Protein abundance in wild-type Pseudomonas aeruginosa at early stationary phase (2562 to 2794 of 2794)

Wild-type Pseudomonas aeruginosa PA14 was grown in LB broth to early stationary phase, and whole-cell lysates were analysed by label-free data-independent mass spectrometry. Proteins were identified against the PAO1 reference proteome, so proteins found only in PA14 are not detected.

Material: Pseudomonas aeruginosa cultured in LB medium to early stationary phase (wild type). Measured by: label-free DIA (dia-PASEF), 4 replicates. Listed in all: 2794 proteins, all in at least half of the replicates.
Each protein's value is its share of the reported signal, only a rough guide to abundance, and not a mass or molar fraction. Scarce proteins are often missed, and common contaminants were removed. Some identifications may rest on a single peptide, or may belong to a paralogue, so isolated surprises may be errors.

| Rank | Gene | Description | Amount (ppm) | Found in |
| --- | --- | --- | --- | --- |
| 2562 | rnk | Nucleoside diphosphate kinase regulator | 22 | 4/4 |
| 2563 | cheD | Probable chemoreceptor glutamine deamidase CheD | 22 | 4/4 |
| 2564 | PA2572 | Probable two-component response regulator | 22 | 4/4 |
| 2565 | fpvR | FpvR | 22 | 4/4 |
| 2566 | recX | Regulatory protein RecX | 22 | 2/4 |
| 2567 | PA2264 | Gluconate 2-dehydrogenase subunit 3 family protein | 22 | 3/4 |
| 2568 | PA2846 | Probable transcriptional regulator | 22 | 4/4 |
| 2569 | PA1665 | FHA domain-containing protein | 22 | 3/4 |
| 2570 | PA0060 | DUF1161 domain-containing protein | 22 | 3/4 |
| 2571 | PA1940 | Catalase core domain-containing protein | 21 | 4/4 |
| 2572 | PA3310 | Phosphoethanolamine--lipid A transferase | 21 | 4/4 |
| 2573 | wzt | ABC subunit of A-band LPS efflux transporter | 21 | 2/4 |
| 2574 | PA2921 | Probable transcriptional regulator | 21 | 4/4 |
| 2575 | PA1517 | NodB homology domain-containing protein | 21 | 4/4 |
| 2576 | PA3403 | Protein PsiE | 21 | 3/4 |
| 2577 | nmoR | HTH-type transcriptional regulator NmoR | 21 | 4/4 |
| 2578 | PA0012 | PilZ domain-containing protein | 21 | 3/4 |
| 2579 | PA4644 | Cupin fold metalloprotein, WbuC family | 21 | 4/4 |
| 2580 | cioA | Cyanide insensitive terminal oxidase | 21 | 4/4 |
| 2581 | betC | Choline sulfatase | 21 | 4/4 |
| 2582 | PA5431 | Probable transcriptional regulator | 21 | 4/4 |
| 2583 | parR | Two-component response regulator, ParR | 21 | 4/4 |
| 2584 | PA3675 | DUF4197 domain-containing protein | 21 | 3/4 |
| 2585 | panE | 2-dehydropantoate 2-reductase | 21 | 4/4 |
| 2586 | pcrD | Type III secretory apparatus protein PcrD | 20 | 4/4 |
| 2587 | narI | Respiratory nitrate reductase gamma chain | 20 | 4/4 |
| 2588 | PA2556 | Probable transcriptional regulator | 20 | 4/4 |
| 2589 | PA2179 | Methyltransferase small domain-containing protein | 20 | 3/4 |
| 2590 | tolR | Tol-Pal system protein TolR | 20 | 3/4 |
| 2591 | glmR | GlmR transcriptional regulator | 20 | 4/4 |
| 2592 | PA3122 | Probable transcriptional regulator | 20 | 3/4 |
| 2593 | PA5529 | Probable sodium/proton antiporter | 20 | 4/4 |
| 2594 | PA5525 | Probable transcriptional regulator | 20 | 4/4 |
| 2595 | PA0787 | ATPase AAA-type core domain-containing protein | 20 | 3/4 |
| 2596 | waaA | 3-deoxy-D-manno-octulosonic acid transferase | 20 | 3/4 |
| 2597 | PA3402 | Multidrug resistance protein MdtA-like barrel-sandwich hybrid domain-containing protein | 20 | 4/4 |
| 2598 | PA3010 | PasA protein | 20 | 3/4 |
| 2599 | PA3267 | Phospholipid/glycerol acyltransferase domain-containing protein | 19 | 2/4 |
| 2600 | PA0620 | Probable bacteriophage protein | 19 | 2/4 |
| 2601 | PA1354 | YCII-related domain-containing protein | 19 | 2/4 |
| 2602 | PA4233 | Probable major facilitator superfamily (MFS) transporter | 19 | 3/4 |
| 2603 | PA1887 | Secreted protein | 19 | 4/4 |
| 2604 | PA1308 | DUF2937 family protein | 19 | 4/4 |
| 2605 | PA2708 | DUF748 domain-containing protein | 19 | 3/4 |
| 2606 | PA0528 | Probable transcriptional regulator | 19 | 4/4 |
| 2607 | PA2201 | Uncharacterized protein | 19 | 4/4 |
| 2608 | cifR | CifR | 19 | 3/4 |
| 2609 | ppgL | Periplasmic gluconolactonase, PpgL | 19 | 4/4 |
| 2610 | gluQ | Glutamyl-Q tRNA(Asp) synthetase | 18 | 3/4 |
| 2611 | nuoE | NADH-quinone oxidoreductase subunit E | 18 | 3/4 |
| 2612 | erpA | Iron-sulfur cluster insertion protein ErpA | 18 | 3/4 |
| 2613 | rnhB | Ribonuclease HII | 18 | 3/4 |
| 2614 | pheC | Cyclohexadienyl dehydratase | 18 | 3/4 |
| 2615 | PA5113 | DUF3999 domain-containing protein | 18 | 4/4 |
| 2616 | bolA | Morphogene protein BolA | 18 | 4/4 |
| 2617 | PA4874 | Phosphate starvation-inducible protein | 18 | 3/4 |
| 2618 | PA2877 | Probable transcriptional regulator | 18 | 3/4 |
| 2619 | rhlI | Acyl-homoserine-lactone synthase | 18 | 4/4 |
| 2620 | liuR | Regulator of liu genes | 18 | 4/4 |
| 2621 | PA1733 | Peptidase | 18 | 3/4 |
| 2622 | kdpB | Potassium-transporting ATPase ATP-binding subunit | 18 | 4/4 |
| 2623 | PA4719 | Probable transporter | 18 | 4/4 |
| 2624 | PA4781 | Cyclic di-GMP phosphodiesterase PA4781 | 18 | 2/4 |
| 2625 | PA3759 | Probable aminotransferase | 18 | 4/4 |
| 2626 | nrdD | Class III (Anaerobic) ribonucleoside-triphosphate reductase subunit, NrdD | 18 | 3/4 |
| 2627 | PA0658 | Probable short-chain dehydrogenase | 18 | 3/4 |
| 2628 | dsbA | Thiol:disulfide interchange protein DsbA | 18 | 4/4 |
| 2629 | rtcA | RNA 3'-terminal phosphate cyclase | 18 | 4/4 |
| 2630 | PA0345 | DUF2868 domain-containing protein | 18 | 3/4 |
| 2631 | PA1467 | HTH deoR-type domain-containing protein | 18 | 3/4 |
| 2632 | PA3413 | YebG family protein | 18 | 4/4 |
| 2633 | PA4032 | Probable two-component response regulator | 17 | 2/4 |
| 2634 | slyD | Peptidyl-prolyl cis-trans isomerase | 17 | 3/4 |
| 2635 | alkA | DNA-3-methyladenine glycosylase II | 17 | 4/4 |
| 2636 | PA3778 | Probable transcriptional regulator | 17 | 3/4 |
| 2637 | PA1096 | Flagellar protein FliT | 17 | 4/4 |
| 2638 | flgE | Flagellar hook protein FlgE | 17 | 4/4 |
| 2639 | ptxS | HTH-type transcriptional regulator PtxS | 17 | 3/4 |
| 2640 | PA1299 | UPF0260 protein PA1299 | 17 | 4/4 |
| 2641 | sigX | ECF sigma factor SigX | 17 | 4/4 |
| 2642 | PA3865 | Probable amino acid binding protein | 17 | 3/4 |
| 2643 | birA | Bifunctional ligase/repressor BirA | 17 | 3/4 |
| 2644 | bioC | Malonyl-[acyl-carrier protein] O-methyltransferase | 17 | 4/4 |
| 2645 | PA1067 | Probable transcriptional regulator | 17 | 4/4 |
| 2646 | PA1607 | HTH hxlR-type domain-containing protein | 17 | 4/4 |
| 2647 | PA3766 | Probable aromatic amino acid transporter | 17 | 4/4 |
| 2648 | znuC | Zinc import ATP-binding protein ZnuC | 17 | 4/4 |
| 2649 | sodB | Superoxide dismutase [Fe] | 17 | 4/4 |
| 2650 | PA4736 | DUF2845 domain-containing protein | 17 | 4/4 |
| 2651 | pilH | Protein PilH | 16 | 4/4 |
| 2652 | PA1206 | DUF1857 family protein | 16 | 3/4 |
| 2653 | PA2266 | Probable cytochrome c | 16 | 3/4 |
| 2654 | PA0056 | Probable transcriptional regulator | 16 | 3/4 |
| 2655 | PA2902 | Solute-binding protein family 3/N-terminal domain-containing protein | 16 | 4/4 |
| 2656 | PA5472 | Amino acid abc transporter substrate-binding paat family protein | 16 | 2/4 |
| 2657 | PA3765 | DUF2239 family protein | 16 | 3/4 |
| 2658 | PA4012 | Lon N-terminal domain-containing protein | 16 | 4/4 |
| 2659 | phnW | 2-aminoethylphosphonate--pyruvate transaminase | 16 | 3/4 |
| 2660 | PA4162 | Probable short-chain dehydrogenase | 16 | 2/4 |
| 2661 | PA3340 | Pilus assembly protein FimV | 16 | 4/4 |
| 2662 | PA0732 | L,D-transpeptidase catalytic domain-containing protein | 16 | 3/4 |
| 2663 | PA0066 | Gamma carbonic anhydrase family protein | 16 | 4/4 |
| 2664 | PA1859 | Probable transcriptional regulator | 15 | 4/4 |
| 2665 | ccmB | Heme exporter protein B | 15 | 3/4 |
| 2666 | trpG | Anthranilate synthase component 2 | 15 | 2/4 |
| 2667 | glgP | Alpha-1,4 glucan phosphorylase | 15 | 3/4 |
| 2668 | PA0071 | Sulfatase-modifying factor enzyme domain-containing protein | 15 | 4/4 |
| 2669 | PA1264 | Probable transcriptional regulator | 15 | 4/4 |
| 2670 | PA3662 | Uncharacterized protein | 15 | 2/4 |
| 2671 | mdcE | Malonate decarboxylase gamma subunit | 14 | 2/4 |
| 2672 | wspD | CheW-like domain-containing protein | 14 | 2/4 |
| 2673 | PA1184 | Probable transcriptional regulator | 14 | 4/4 |
| 2674 | hisF1 | Imidazole glycerol phosphate synthase subunit hisF1 | 14 | 3/4 |
| 2675 | PA5109 | DUF924 domain-containing protein | 14 | 3/4 |
| 2676 | tsaC | Threonylcarbamoyl-AMP synthase | 14 | 3/4 |
| 2677 | PA1991 | Probable iron-containing alcohol dehydrogenase | 14 | 2/4 |
| 2678 | PA0062 | Lipoprotein | 14 | 4/4 |
| 2679 | morA | Motility regulator | 14 | 2/4 |
| 2680 | PA0981 | Uncharacterized protein | 14 | 2/4 |
| 2681 | PA0186 | Probable binding protein component of ABC transporter | 14 | 3/4 |
| 2682 | PA1315 | Probable transcriptional regulator | 14 | 2/4 |
| 2683 | PA0848 | Alkyl hydroperoxide reductase C | 14 | 4/4 |
| 2684 | metR | HTH-type transcriptional regulator MetR | 14 | 3/4 |
| 2685 | flgK | Flagellar hook-associated protein 1 | 14 | 4/4 |
| 2686 | PA1227 | Aminoglycoside phosphotransferase domain-containing protein | 14 | 2/4 |
| 2687 | PA3836 | ABC transporter substrate-binding protein | 14 | 2/4 |
| 2688 | PA2024 | Uncharacterized protein PA2024 | 14 | 4/4 |
| 2689 | PA3383 | Binding protein component of ABC phosphonate transporter | 14 | 2/4 |
| 2690 | PA3698 | Lipoprotein | 14 | 3/4 |
| 2691 | PA0743 | NAD-dependent L-serine dehydrogenase | 13 | 4/4 |
| 2692 | aroQ | Monofunctional chorismate mutase | 13 | 4/4 |
| 2693 | PA2121 | Probable transcriptional regulator | 13 | 2/4 |
| 2694 | PA0600 | Oxygen sensor histidine kinase NreB | 13 | 2/4 |
| 2695 | mexC | Resistance-Nodulation-Cell Division (RND) multidrug efflux membrane fusion protein MexC | 13 | 3/4 |
| 2696 | PA1283 | Probable transcriptional regulator | 13 | 4/4 |
| 2697 | PA3038 | Probable porin | 13 | 4/4 |
| 2698 | fdxA | Ferredoxin 1 | 13 | 3/4 |
| 2699 | PA3923 | DUF1302 domain-containing protein | 13 | 3/4 |
| 2700 | phaD | Poly(3-hydroxyalkanoic acid) depolymerase | 13 | 4/4 |
| 2701 | thiE | Thiamine-phosphate synthase | 13 | 3/4 |
| 2702 | PA2731 | Uncharacterized protein | 13 | 4/4 |
| 2703 | PA5470 | Probable peptide chain release factor | 13 | 2/4 |
| 2704 | PA3414 | Secreted protein | 13 | 3/4 |
| 2705 | plsY | Glycerol-3-phosphate acyltransferase | 13 | 2/4 |
| 2706 | PA4169 | Rrf2 family transcriptional regulator | 13 | 3/4 |
| 2707 | PA5502 | Lipoprotein | 13 | 2/4 |
| 2708 | PA0534 | FAD dependent oxidoreductase domain-containing protein | 12 | 3/4 |
| 2709 | PA3797 | CN hydrolase domain-containing protein | 12 | 3/4 |
| 2710 | aprA | Serralysin | 12 | 3/4 |
| 2711 | PA5414 | Secreted protein | 12 | 3/4 |
| 2712 | pcaB | 3-carboxy-cis,cis-muconate cycloisomerase | 12 | 4/4 |
| 2713 | PA2332 | Probable transcriptional regulator | 12 | 2/4 |
| 2714 | PA4369 | LemA family protein | 12 | 3/4 |
| 2715 | mraZ | Transcriptional regulator MraZ | 12 | 2/4 |
| 2716 | PA3866 | Pyocin protein | 12 | 4/4 |
| 2717 | PA3599 | Probable transcriptional regulator | 12 | 4/4 |
| 2718 | PA2503 | SMI1/KNR4 family protein | 12 | 2/4 |
| 2719 | PA2660 | Patatin-like phospholipase family protein | 12 | 3/4 |
| 2720 | ubiJ | Ubiquinone biosynthesis accessory factor UbiJ | 12 | 2/4 |
| 2721 | PA0172 | HAMP domain-containing protein | 12 | 3/4 |
| 2722 | PA2592 | Putrescine/agmatine-binding protein | 11 | 4/4 |
| 2723 | PA4490 | Uncharacterized protein PA4490 | 11 | 4/4 |
| 2724 | phnN | Ribose 1,5-bisphosphate phosphokinase PhnN | 11 | 3/4 |
| 2725 | PA1832 | Probable protease | 11 | 2/4 |
| 2726 | cheR2 | Chemotaxis protein methyltransferase 2 | 11 | 4/4 |
| 2727 | glgB | 1,4-alpha-glucan branching enzyme GlgB | 11 | 2/4 |
| 2728 | PA2475 | Probable cytochrome P450 | 11 | 4/4 |
| 2729 | PA3469 | Bacterial bifunctional deaminase-reductase C-terminal domain-containing protein | 11 | 3/4 |
| 2730 | PA0920 | Phosphatidylglycerol lysyltransferase | 11 | 3/4 |
| 2731 | cobB | Hydrogenobyrinate a,c-diamide synthase | 11 | 3/4 |
| 2732 | bdlA | Biofilm dispersion protein BdlA | 11 | 2/4 |
| 2733 | PA4592 | Probable outer membrane protein | 11 | 2/4 |
| 2734 | PA4354 | HTH arsR-type domain-containing protein | 11 | 3/4 |
| 2735 | ureB | Urease subunit beta | 10 | 2/4 |
| 2736 | hutF | Formimidoylglutamate deiminase | 10 | 3/4 |
| 2737 | PA0769 | DUF4845 domain-containing protein | 10 | 3/4 |
| 2738 | PA1057 | Na+/H+ antiporter subunit E | 9.8 | 2/4 |
| 2739 | PA2381 | DUF1654 domain-containing protein | 9.6 | 3/4 |
| 2740 | fliO | Flagellar protein FliO | 9.5 | 3/4 |
| 2741 | PA3306 | Fe2OG dioxygenase domain-containing protein | 9.4 | 3/4 |
| 2742 | PA0124 | Type II toxin-antitoxin system RelE/ParE family toxin | 9.4 | 2/4 |
| 2743 | PA0233 | Probable transcriptional regulator | 9.1 | 2/4 |
| 2744 | PA0440 | Probable oxidoreductase | 8.9 | 4/4 |
| 2745 | PA3074 | VWFA domain-containing protein | 8.8 | 3/4 |
| 2746 | PA2993 | FAD:protein FMN transferase | 8.5 | 2/4 |
| 2747 | lpxO1 | Lipopolysaccharide biosynthetic protein LpxO1 | 8.4 | 2/4 |
| 2748 | PA5153 | Amino acid (Lysine/arginine/ornithine/histidine/octopine) ABC transporter periplasmic binding protein | 8.2 | 4/4 |
| 2749 | pchA | Salicylate biosynthesis isochorismate synthase | 8.1 | 2/4 |
| 2750 | PA1113 | Probable ATP-binding/permease fusion ABC transporter | 8 | 2/4 |
| 2751 | PA5518 | Probable potassium efflux transporter | 8 | 2/4 |
| 2752 | tsaD | tRNA N6-adenosine threonylcarbamoyltransferase | 8 | 3/4 |
| 2753 | PA3943 | Nitroreductase domain-containing protein | 7.9 | 2/4 |
| 2754 | PA0043 | Uncharacterized protein | 7.8 | 2/4 |
| 2755 | PA4319 | Stage II sporulation protein M | 7.5 | 3/4 |
| 2756 | PA5088 | Sel1 repeat family protein | 7 | 3/4 |
| 2757 | PA3249 | Probable transcriptional regulator | 6.9 | 4/4 |
| 2758 | iscR | IscR | 6.8 | 2/4 |
| 2759 | PA1331 | CBS domain-containing protein | 6.7 | 3/4 |
| 2760 | PA1263 | HTH cro/C1-type domain-containing protein | 6.5 | 2/4 |
| 2761 | PA1626 | Probable major facilitator superfamily (MFS) transporter | 6.1 | 2/4 |
| 2762 | nusB | Transcription antitermination protein NusB | 6 | 2/4 |
| 2763 | PA4714 | DUF411 domain-containing protein | 6 | 2/4 |
| 2764 | PA4972 | DUF3298 domain-containing protein | 5.8 | 2/4 |
| 2765 | PA4902 | Probable transcriptional regulator | 5.7 | 2/4 |
| 2766 | PA5082 | Probable binding protein component of ABC transporter | 5.5 | 2/4 |
| 2767 | PA3559 | UDP-glucose 6-dehydrogenase | 5.5 | 2/4 |
| 2768 | PA1608 | Probable chemotaxis transducer | 5.5 | 2/4 |
| 2769 | PA5052 | SPOR domain-containing protein | 5.2 | 3/4 |
| 2770 | PA4380 | histidine kinase | 5.1 | 3/4 |
| 2771 | PA1513 | Urate oxidase N-terminal domain-containing protein | 5.1 | 2/4 |
| 2772 | PA0641 | Probable bacteriophage protein | 4.8 | 2/4 |
| 2773 | PA4877 | Rho termination factor N-terminal domain-containing protein | 4.7 | 2/4 |
| 2774 | PA2719 | D-lactate dehydratase | 4.5 | 2/4 |
| 2775 | phuT | Heme-transport protein, PhuT | 4.5 | 3/4 |
| 2776 | PA3779 | TRAP transporter substrate-binding protein DctP | 4.4 | 2/4 |
| 2777 | PA1518 | 5-hydroxyisourate hydrolase | 4 | 2/4 |
| 2778 | PA0226 | 3-oxoadipate CoA-transferase | 3.9 | 2/4 |
| 2779 | PA0461 | Phospholipid/glycerol acyltransferase domain-containing protein | 3.8 | 2/4 |
| 2780 | slyX | Protein SlyX homolog | 3.8 | 2/4 |
| 2781 | cysW | Sulfate transport protein CysW | 3.7 | 2/4 |
| 2782 | PA0859 | DSBA-like thioredoxin domain-containing protein | 3.6 | 3/4 |
| 2783 | PA2547 | Probable transcriptional regulator | 3.6 | 2/4 |
| 2784 | PA3094 | Probable transcriptional regulator | 3.4 | 2/4 |
| 2785 | PA2666 | 6-carboxy-5,6,7,8-tetrahydropterin synthase | 3.2 | 2/4 |
| 2786 | cyoA | Cytochrome bo(3) ubiquinol oxidase subunit 2 | 3.1 | 3/4 |
| 2787 | PA3694 | Lipoprotein | 3.1 | 2/4 |
| 2788 | PA1274 | Nitroreductase domain-containing protein | 3.1 | 2/4 |
| 2789 | flgH | Flagellar L-ring protein | 2.9 | 2/4 |
| 2790 | PA2504 | DUF2185 domain-containing protein | 2.7 | 2/4 |
| 2791 | PA1217 | 2-isopropylmalate synthase | 2.4 | 2/4 |
| 2792 | PA2435 | Probable cation-transporting P-type ATPase | 2 | 2/4 |
| 2793 | PA1379 | Probable short-chain dehydrogenase | 1.9 | 2/4 |
| 2794 | cheB3 | Protein-glutamate methylesterase/protein-glutamine glutaminase 3 | 1.8 | 2/4 |